**Mus musculus Bcl2l2 (Bcl-2-like protein 2)**

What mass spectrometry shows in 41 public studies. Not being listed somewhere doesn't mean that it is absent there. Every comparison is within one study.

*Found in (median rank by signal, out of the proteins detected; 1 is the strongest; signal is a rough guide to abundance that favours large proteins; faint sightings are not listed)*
astrocytes [#2700 of 6200 (1 study)]
hypothalamus [#3000 of 7100 (3 studies, 2000 to 4100)]
cerebellum [#2800 of 6200 (2 studies, 2200 to 3500)]
cortex [#3200 of 6700 (1 study)]
sciatic nerve [#3400 of 6400 (3 studies, 2900 to 4000)]
hippocampus [#3400 of 5800 (8 studies, middle half 3100 to 3600)]
retina [#3600 of 6100 (3 studies, 2800 to 5000)]
striatum [#4100 of 7200 (2 studies, 2900 to 5400)]
cerebral cortex [#3700 of 5600 (2 studies, 2900 to 4500)]
brain [#4300 of 7500 (7 studies, 3300 to 5800)]
gonadal adipose tissue [#4100 of 6400 (1 study)]
testis [#4700 of 7200 (1 study)]
thalamus [#5500 of 8800 (1 study)]
lung [#5300 of 8000 (2 studies, 4300 to 6400)]
dorsal root ganglion [#6000 of 8800 (2 studies, 5500 to 6600)]
visceral adipose tissue [#6100 of 8700 (1 study)]
kidney [#6400 of 9200 (2 studies, 5500 to 7400)]
glomeruli [#6700 of 9700 (1 study)]

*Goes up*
4 weeks vs 1 week of age [brain of C57BL/6J mice]: 2.3-fold (n=9)
4 weeks vs 1 week of age [kidney of C57BL/6J mice]: 1.9-fold (n=10)
cold (5 °C) vs thermoneutral (30 °C), 3 weeks [subcutaneous white adipose tissue of male C57BL/6J mice]: 1.6-fold (n=5)

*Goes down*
wild-type C. rodentium-attached cells (6 dpi) vs uninfected [EpCAM+ colonic epithelial cells sorted from distal colon of C57BL/6 mice]: 2.2-fold (n=3)
CRM12 C. rodentium-attached cells (6 dpi) vs uninfected [EpCAM+ colonic epithelial cells sorted from distal colon of C57BL/6 mice]: 1.5-fold (n=3)
spared nerve injury vs sham surgery, 14 days after [sciatic nerve of 4-week-old male mice]: 1.7-fold (n=6)

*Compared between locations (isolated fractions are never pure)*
dorsal spinal cord vs dorsal root ganglia [Mus musculus]: 1.7-fold higher (n=6)